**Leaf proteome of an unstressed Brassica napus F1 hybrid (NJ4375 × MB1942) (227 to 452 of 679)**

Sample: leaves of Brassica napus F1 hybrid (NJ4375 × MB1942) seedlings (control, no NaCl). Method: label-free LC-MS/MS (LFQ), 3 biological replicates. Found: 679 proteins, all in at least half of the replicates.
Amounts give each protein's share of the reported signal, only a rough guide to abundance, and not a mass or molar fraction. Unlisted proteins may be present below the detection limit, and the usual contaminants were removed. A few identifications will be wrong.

227. A0A078E5D5 Receptor for activated C kinase 1B | 0.039%
228. A0A078G092 Proline dehydrogenase | 0.039%
229. V9M3R3 Glutamine synthetase cytosolic isozyme 1-4 (EC 6.3.1.2) | 0.039%
230. A0A078JE23 Chaperone protein ClpC2(EC 3.6.1.3) | 0.039%
231. A0A078F3L6 Glycosyl hydrolase family protein | 0.039%
232. A0A078IVX8 60S acidic ribosomal protein P0-2 | 0.039%
233. A0A078IBV1 30S ribosomal protein S19 | 0.039%, found in 2 of 3
234. A0A078HSE9 Succinyl-CoA synthetase (EC 6.2.1.5) | 0.039%
235. A0A078CPW9 60S ribosomal protein L30-2 | 0.039%
236. A0A078DN57 Pyruvate, phosphate dikinase 1 | 0.038%
237. P29102 3-isopropylmalate dehydrogenase, chloroplastic | 0.038%
238. A0A078DXA3 Ribosome-recycling factor, chloroplastic | 0.038%, found in 2 of 3
239. A0A078ENN8 Putative uncharacterized | 0.037%
240. A0A078HFK7 L-ascorbate peroxidase S (EC 1.11.1.11) | 0.037%
241. A0A078IIX1 Alpha/beta-Hydrolases superfamily protein | 0.037%, found in 2 of 3
242. Q84JA9 Isocitrate dehydrogenase | 0.036%
243. A0A078EZ90 Hydroxypyruvate reductase | 0.036%
244. R4HEW0 Epithiospecifier protein | 0.036%
245. A0A078J4C5 Aldehyde dehydrogenase 2B7 | 0.036%
246. A0A078F2K9 Rhodanese-like domain-containing protein 4 | 0.036%, found in 2 of 3
247. A0A078GYR5 50S ribosomal protein L9(CL9) | 0.035%, found in 2 of 3
248. A0A078H0W7 ATP-dependent Clp protease proteolytic subunit-related protein 3 | 0.035%
249. H6VMY8 2-methyl-6-phytyl-1,4-hydroquinone methyltransferase(EC 2.1.1.295) | 0.034%
250. A0A078G6Z6 50S ribosomal protein L2 | 0.034%, found in 2 of 3
251. A0A078D0U6 60S ribosomal protein L28-1 | 0.034%
252. A0A078I5L3 N-acetyl-gamma-glutamyl-phosphate reductase | 0.034%
253. G1EIM3 22.0 kDa heat shock protein (AtHsp22.0) | 0.033%
254. A0A078IX51 Cell division control protein 48 homolog A (AtCDC48a) | 0.033%
255. A0A078HC00 GDSL-like Lipase/Acylhydrolase superfamily protein | 0.033%, found in 2 of 3
256. A0A078BW36 Protein plastid transcriptionally active 16 | 0.032%, found in 2 of 3
257. A0A078H5B4 Transcriptional coactivator/pterin dehydratase | 0.032%, found in 2 of 3
258. A0A078H2Z2 Thioredoxin H3 (AtTrxh3) (Thioredoxin 3) (AtTRX3) | 0.031%
259. A0A078CU15 40S ribosomal protein S9-1 | 0.031%
260. A0A078JT23 Thioredoxin F2 | 0.031%, found in 2 of 3
261. A0A078H2Z3 Calreticulin-2 | 0.03%
262. A0A078DB31 Protease Do-like 1 | 0.03%
263. A0A078EPB1 Triosephosphate isomerase | 0.03%
264. A0A078FSD2 RNA-binding (RRM/RBD/RNP motifs) family protein | 0.03%
265. A0A078I302 Thylakoid lumen 18.3 kDa protein | 0.029%
266. A0A078CTN4 Photosynthetic NDH subunit of lumenal location 5 | 0.029%, found in 2 of 3
267. A0A078GZ50 Peptidyl-prolyl cis-trans isomerase FKBP16-3(EC 5.2.1.8) | 0.028%, found in 2 of 3
268. A0A078HL91 Thylakoid soluble phosphoprotein | 0.028%, found in 2 of 3
269. A0A078HLB8 Plastid transcriptionally active 17 | 0.028%
270. A0A078E0Y2 Delta-1-pyrroline-5-carboxylate synthase A | 0.028%
271. A0A078JEX0 Alanine:glyoxylate aminotransferase 2 | 0.027%
272. A0A078F0K7 Oxygen-evolving enhancer protein 2-1 | 0.027%, found in 2 of 3
273. A0A078FTB8 Probable voltage-gated potassium channel subunit beta (K(+) channel subunit beta) | 0.027%, found in 2 of 3
274. A0A078J8T5 Protein LOW PSII ACCUMULATION 3 | 0.027%
275. A0A078IAS4 Phospholipase A1-IIdelta (EC 3.1.1.-) | 0.026%
276. D1L8M4 ATP synthase subunit b | 0.026%
277. A0A078H9K8 Dihydrolipoyl dehydrogenase 2(ptLPD2) (EC 1.8.1.4) | 0.026%
278. A0A078IH32 LL-diaminopimelate aminotransferase | 0.026%
279. A0A078CX41 DEAD-box ATP-dependent RNA helicase 3 | 0.025%
280. A0A078HJG5 Fasciclin-like arabinogalactan protein 13 | 0.025%
281. A0A078HDW3 At3g08590 protein | 0.025%
282. A0A078I0P2 Peptidylprolyl isomerase (EC 5.2.1.8) | 0.025%, found in 2 of 3
283. A0A078JVB3 Glutathione S-transferase F8 (EC 2.5.1.18) | 0.025%, found in 2 of 3
284. A0A078GJX5 Succinate--CoA ligase | 0.025%
285. A0A078G020 Elongation factor 1-alpha 2 (eEF-1A2) | 0.025%
286. A0A078CYV6 (3R)-hydroxymyristoyl-[acyl carrier protein] dehydratase-like protein | 0.025%
287. A0A078HWQ9 Delta-1-pyrroline-5-carboxylate synthase B (P5CS 2) | 0.024%
288. A0A078ISB0 Phosphoglycerate kinase 1(EC 2.7.2.3) | 0.024%
289. Q9S9G0 Glutamine synthetase cytosolic isozyme 1-3 (GS1) (EC 6.3.1.2) | 0.024%, found in 2 of 3
290. A0A078FU78 Protein PROTON GRADIENT REGULATION 5 | 0.024%
291. A0A078J0B8 At5g37510 protein (NADH-ubiquinone dehydrogenase) | 0.023%
292. A0A078I4Y4 Tubulin alpha-3 chain | 0.023%
293. A0A078HQA4 Outer envelope pore protein 16-1 | 0.023%
294. A0A078CQE5 Lipoxygenase 2 | 0.023%
295. A0A078F9Z9 Pyrroline-5-carboxylate reductase (EC 1.5.1.2) | 0.023%
296. I7D138 Diaminopimelate decarboxylase (DAPDC 2) (EC 4.1.1.20) | 0.023%
297. A0A078JBL3 17.4 kDa class III heat shock protein | 0.023%
298. A0A078FZ01 40S ribosomal protein S17-2 | 0.023%
299. Q96540 Ferritin-1, chloroplastic | 0.022%
300. A0A078I219 UDP-glucose pyrophosphorylase 2 | 0.022%
301. A0A078C007 Adenosine kinase 2 | 0.022%
302. A0A078IR47 14-3-3-like protein GF14 | 0.022%
303. A0A078DDS9 Succinate-semialdehyde dehydrogenase | 0.022%
304. A0A078HZN2 3-isopropylmalate dehydratase small subunit 3 (EC 4.2.1.33) | 0.022%, found in 2 of 3
305. A0A078FWX6 Chlorophyll a-b binding protein | 0.021%
306. A0A078IG19 Glyoxylate reductase 2 | 0.021%, found in 2 of 3
307. A0A078IV21 Wall-associated receptor kinase-like 5 (EC 2.7.11.-) | 0.021%
308. A0A078EXW3 Pyruvate dehydrogenase E1 component subunit beta-1 | 0.021%
309. A0A078JAW3 Polyadenylate-binding protein 2 | 0.021%
310. A0A078FSF5 Protoporphyrinogen/coproporphyrinogen III oxidase | 0.02%
311. A0A078CMG3 D-3-phosphoglycerate dehydrogenase 1 | 0.02%
312. A0A078HA16 Protoporphyrin O-methyltransferase | 0.02%
313. A0A078CRW2 Probable plastid-lipid-associated protein 13 | 0.02%
314. A0A078IZK1 Ferredoxin-2(AtFd2) | 0.02%, found in 2 of 3
315. A0A078IDR1 Uncharacterized protein At4g13200 | 0.02%, found in 2 of 3
316. A0A078FPF3 Photosystem II 22 kDa protein(CP22) | 0.02%, found in 2 of 3
317. A0A078I806 Probable ATP synthase 24 kDa subunit | 0.02%
318. A0A078FU03 Peroxiredoxin-2B (EC 1.11.1.15) | 0.02%, found in 2 of 3
319. A0A078EWC1 Probable elongation factor 1-gamma 2 | 0.02%
320. A0A078HQY4 RNA binding Plectin/S10 domain-containing protein | 0.019%, found in 2 of 3
321. A0A078J0C0 Thylakoid lumenal 15 kDa protein 1 | 0.019%
322. A0A078INL7 Inositol-1-monophosphatase (EC 3.1.3.25) | 0.019%
323. A0A078FHJ5 Divinyl chlorophyllide a 8-vinyl-reductase(EC 1.3.1.75) | 0.019%
324. A0A078FF90 ATP-dependent zinc metalloprotease FTSH 2(AtFTSH2) (EC 3.4.24.-) (Protein VARIEGATED 2) | 0.018%
325. A0A078I700 2-oxoglutarate dehydrogenase, E1 component | 0.018%, found in 2 of 3
326. A0A078CDB5 | 0.018%
327. A0A078GRS2 Ribosomal protein L5 | 0.018%, found in 2 of 3
328. A0A078ELP3 Delta-1-pyrroline-5-carboxylate dehydrogenase 12A1 | 0.018%
329. A0A078FAI5 Calvin cycle protein CP12-3 | 0.018%
330. A0A078IX60 Endoribonuclease L-PSP family protein | 0.017%
331. A0A078DIX4 V-type proton ATPase catalytic subunit A V-ATPase subunit A | 0.017%, found in 2 of 3
332. A0A078IH04 Citrate synthase (EC 2.3.3.16) | 0.017%
333. A0A078G9V3 Chloroplastic lipocalin | 0.017%
334. A0A078CAJ5 Probable mediator of RNA polymerase II transcription subunit 37c | 0.017%
335. A0A078FKV1 Purple acid phosphatase 4 (EC 3.1.3.2) | 0.017%
336. A0A078F9X4 50S ribosomal protein L10(CL10) | 0.017%
337. A0A078C8M2 Catalase-2 | 0.017%
338. A0A078EV11 Monocopper oxidase-like protein SKU5 | 0.016%
339. A0A078BZ09 Serine carboxypeptidase-like 35 | 0.016%
340. A0A078F5D8 40S ribosomal protein S2-1 | 0.016%
341. A0A078H905 Thiosulfate/3-mercaptopyruvate sulfurtransferase | 0.016%
342. A0A078JMH6 NAD(P)-binding Rossmann-fold superfamily protein | 0.015%
343. A0A078GVC1 Citrate synthase 4(EC 2.3.3.16) | 0.015%
344. A0A078IVS9 Probable fructokinase-6(EC 2.7.1.4) | 0.015%
345. A0A078EBD4 60S ribosomal protein L11-1 | 0.015%, found in 2 of 3
346. A0A078J7F1 Spermidine synthase 1 (SPDSY 1) (EC 2.5.1.16) | 0.015%, found in 2 of 3
347. A0A078FM50 Signal recognition particle 54 kDa protein | 0.015%
348. A0A078IW00 Thylakoid soluble phosphoprotein | 0.015%
349. A0A078IKT4 NAD(P)H-quinone oxidoreductase subunit M | 0.014%
350. A0A078G325 Rhodanese-like domain-containing protein 14 | 0.014%
351. A0A078H525 Coproporphyrinogen-III oxidase 1 | 0.014%
352. A0A078HTM7 Growth-regulating factor 6 | 0.014%
353. A0A078D416 Protein plastid transcriptionally active 16 | 0.014%
354. A0A078DFM5 Protein TOC75-4 | 0.014%
355. A0A078FRM0 Mutated 3-ketoacyl-CoA thiolase | 0.014%
356. E3US75 Myrosinase 1 | 0.014%
357. A0A078CTJ6 Probable plastid-lipid-associated protein 10 | 0.014%, found in 2 of 3
358. A0A078I6Z3 60S ribosomal protein L14-2 | 0.014%, found in 2 of 3
359. A0A078EBJ7 Protein DJ-1 homolog A | 0.013%, found in 2 of 3
360. A0A078HXH8 Probable phosphoglucomutase 1(EC 5.4.2.2) | 0.013%
361. A0A078DU76 Phosphorylase superfamily protein | 0.013%
362. A0A078C6H5 Isocitrate dehydrogenase | 0.013%
363. A0A078J2V6 Heat shock 70 kDa protein 10(Heat shock protein 70-10) | 0.013%
364. A0A078D9F0 30S ribosomal protein S9 | 0.013%
365. A0A078CK40 30S ribosomal protein S16-1 | 0.013%, found in 2 of 3
366. A0A078IQ72 Semialdehyde dehydrogenase family protein | 0.013%, found in 2 of 3
367. A0A078CUH9 40S ribosomal protein S14-2 | 0.013%
368. C5IUM6 L-ascorbate peroxidase T(EC 1.11.1.11) | 0.013%
369. Q6YSJ8 NADH dehydrogenase subunit 9 (Nad9) | 0.012%
370. A0A078CCD5 Zinc finger BED domain-containing protein DAYSLEEPER | 0.012%, found in 2 of 3
371. A0A078DUR3 Argininosuccinate synthase | 0.012%
372. A0A078IAH0 Obg-like ATPase 1 (Ribosome-binding ATPase YchF) | 0.012%, found in 2 of 3
373. A0A078FQG6 50S ribosomal protein L29(CL29) | 0.012%
374. A0A078FVI0 Isocitrate dehydrogenase (EC 1.1.1.42) | 0.012%
375. A0A078J704 Eukaryotic translation initiation factor 3 subunit 7 | 0.012%, found in 2 of 3
376. A0A078I2J6 20 kDa chaperonin | 0.012%, found in 2 of 3
377. A0A078G803 Hydroxymethylbilane synthase | 0.012%
378. A0A078E618 Glycerate dehydrogenase HPR | 0.012%
379. A0A078H9U1 Endoplasmin homolog | 0.012%
380. A0A078J1U3 Succinate dehydrogenase [ubiquinone] flavoprotein subunit 1(EC 1.3.5.1) | 0.012%, found in 2 of 3
381. A0A078G6E7 ATP-dependent Clp protease proteolytic subunit | 0.012%
382. A0A078H2Z1 Cationic amino acid transporter 1 | 0.011%
383. A0A078G747 Photosynthetic NDH subunit of lumenal location 1 | 0.011%
384. A0A078CPY9 Glutathione S-transferase U19 | 0.011%
385. A0A078CDQ6 Mitochondrial outer membrane protein porin 1 | 0.011%
386. A0A078CJS1 Aminopeptidase M1 | 0.011%, found in 2 of 3
387. A0A078CTQ2 | 0.011%
388. A0A078GFG5 4-alpha-glucanotransferase DPE2 (EC 2.4.1.25) | 0.011%, found in 2 of 3
389. A0A078J319 V-type proton ATPase catalytic subunit A(EC 3.6.3.14) | 0.01%
390. A0A078D306 50S ribosomal protein L3-1 | 0.01%
391. A0A078JHY0 PsbP-like protein 1 | 0.01%
392. A0A078JJ38 Glycine cleavage system H protein 1 | 0.01%
393. A0A078EU92 Chaperonin 60 subunit alpha 1 | 0.01%
394. A0A078E9I5 17.8 kDa class I heat shock protein | 0.01%
395. P68177 Thioredoxin H-type 1 | 0.01%
396. A0A078FYK6 (rape) hypothetical protein | 0.01%
397. A0A078CXG3 2-isopropylmalate synthase 1 | 0.0099%, found in 2 of 3
398. A0A078JG29 Glutathione S-transferase F3(EC 2.5.1.18) | 0.0098%
399. A0A078EB29 Methylenetetrahydrofolate reductase | 0.0098%, found in 2 of 3
400. A0A078E485 Heat shock 70 kDa protein 5 | 0.0096%
401. A0A078E361 50S ribosomal protein L1 | 0.0095%
402. A0A078JKV3 Elongation factor family protein | 0.0095%
403. A0A078D5V6 Peptidyl-prolyl cis-trans isomerase | 0.0095%
404. A0A078H7K4 At1g49750 protein | 0.0095%, found in 2 of 3
405. A0A078JK48 Alpha-glucan water dikinase 1(EC 2.7.9.4) | 0.0094%
406. A0A078EUF2 Glutathione S-transferase L3 | 0.0094%
407. A0A078EWE0 Leucine-rich repeat (LRR) family protein | 0.0094%
408. A0A078J0I9 Dihydrolipoyllysine-residue acetyltransferase component 2 of pyruvate dehydrogenase complex(EC 2.3.1.12) | 0.0094%, found in 2 of 3
409. A0A078IXH0 T-complex protein 1 subunit epsilon | 0.0094%
410. A0A078IS30 Probable mediator of RNA polymerase II transcription subunit 37c | 0.0093%
411. A0A078F2K8 Photosystem II protein D1 (EC 1.10.3.9) | 0.0093%, found in 2 of 3
412. A0A078IWI0 ThiaminC | 0.0093%, found in 2 of 3
413. A0A078GQ71 Mitochondrial outer membrane protein porin 1 | 0.0093%
414. A0A078GKV6 Probable cysteine protease RD21B | 0.0093%, found in 2 of 3
415. A0A078E457 ATP synthase subunit d | 0.0092%
416. A0A078CQZ8 Plastid-lipid-associated protein 6 | 0.0092%
417. A0A078DPD1 30S ribosomal protein S13 | 0.0091%
418. A0A078C6T4 Putative uncharacterized protein | 0.0089%
419. A0A078GBZ3 At4g15810 (Heat shock factor binding protein) | 0.0089%
420. Q941Q2 Anaerobic nitrite reductase HB2 | 0.0088%
421. A0A078GM99 UDP-arabinopyranose mutase 2 (EC 5.4.99.30) | 0.0087%
422. A0A078I001 Light-harvesting complex-like protein 3 isotype 2(LHC-like protein 3 isoform 2) | 0.0086%
423. A0A078ECP5 Carbamoyl-phosphate synthase large chain | 0.0084%
424. A0A078GZG0 Nascent polypeptide-associated complex (NAC), alpha subunit family protein | 0.0084%
425. A0A078F2B1 P-loop containing nucleoside triphosphate hydrolases superfamily protein | 0.0082%
426. A0A078BXJ8 Adenylosuccinate synthetase | 0.0082%, found in 2 of 3
427. A0A078DTG9 Glucose-1-phosphate adenylyltransferase large subunit 1 | 0.0081%, found in 2 of 3
428. A0A078CHA1 4-hydroxy-3-methylbut-2-enyl diphosphate reductase | 0.0081%
429. A0A078H5T3 At1g09310 protein | 0.0081%
430. A0A078DRN6 17.6 kDa class II heat shock protein | 0.0079%
431. A0A078H9V9 Pyruvate dehydrogenase E1 component subunit alpha-1 | 0.0079%
432. A0A141LKF3 Lactoylglutathione lyase (EC 4.4.1.5) | 0.0078%, found in 2 of 3
433. A0A078DD84 Cysteine-rich repeat secretory protein 55 | 0.0077%, found in 2 of 3
434. A0A078HUC7 Glutamate--glyoxylate aminotransferase 1(EC 2.6.1.4) | 0.0077%
435. A0A078DMP0 Peptidyl-prolyl cis-trans isomerase CYP18-3 (PPIase CYP18-3) (EC 5.2.1.8) | 0.0075%, found in 2 of 3
436. A0A078HFB5 Voltage dependent anion channel 2 | 0.0075%
437. A0A078J5J7 Cathepsin B-like protease 3 (EC 3.4.22.-) | 0.0075%
438. P21241 RuBisCO large subunit-binding protein subunit beta, chloroplastic | 0.0074%
439. A0A078GEI3 ATP synthase subunit gamma(F-ATPase gamma subunit) | 0.0073%
440. A0A078FM43 40S ribosomal protein S15-1 | 0.0073%, found in 2 of 3
441. A0A078ITJ0 Eukaryotic translation initiation factor 3 subunit G (eIF3g) | 0.0072%, found in 2 of 3
442. A0A078GUF2 Rubisco activase | 0.0072%, found in 2 of 3
443. A0A078DGN3 General regulatory factor 1 | 0.0072%
444. A0A078IU45 CURVATURE THYLAKOID protein | 0.0071%
445. Q9FT10 26S proteasome regulatory subunit 4 homolog A | 0.007%, found in 2 of 3
446. A0A078IMU3 Cysteine proteinase inhibitor 6 | 0.007%, found in 2 of 3
447. A0A078FKC6 Protein phosphatase 2A subunit A2 | 0.007%
448. A0A078G355 Phosphoglucan, water dikinase(EC 2.7.9.5) | 0.0068%
449. A0A078DNC6 Pyruvate dehydrogenase E1 component subunit alpha-3 | 0.0068%
450. A0A078GPT4 Desiccation-related protein | 0.0066%, found in 2 of 3
451. Q6YSK8 ATP synthase protein YMF19 (EC 3.6.3.14) | 0.0066%, found in 2 of 3
452. A0A078EBY6 Ketol-acid reductoisomerase | 0.0066%